## CT9987 – GH07301p in Drosophila melanogaster

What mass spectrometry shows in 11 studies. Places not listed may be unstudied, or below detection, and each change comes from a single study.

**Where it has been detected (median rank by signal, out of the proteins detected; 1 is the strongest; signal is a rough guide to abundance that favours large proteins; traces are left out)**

midgut — #230 of 1400 (3 studies, 180 to 710)
whole body — #490 of 4300 (2 studies, 340 to 640)
larva — #760 of 5100 (2 studies, 360 to 1200)
head — #1200 of 5300 (3 studies, 800 to 1400)
prepupa — #1900 of 6900 (1 study)
testis — #2200 of 5700 (1 study)

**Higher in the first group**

indirect flight muscles of adult Drosophila melanogaster | salm knockdown vs wild type | 1.6x (n=2)

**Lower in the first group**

fat body of third instar Drosophila melanogaster larvae | POLγ exonuclease-deficient mtDNA mutator vs tamas wild-type control | 5.1x (n=4)

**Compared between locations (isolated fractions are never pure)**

Drosophila melanogaster | jump muscle vs flight muscle | 1.5x higher (n=2)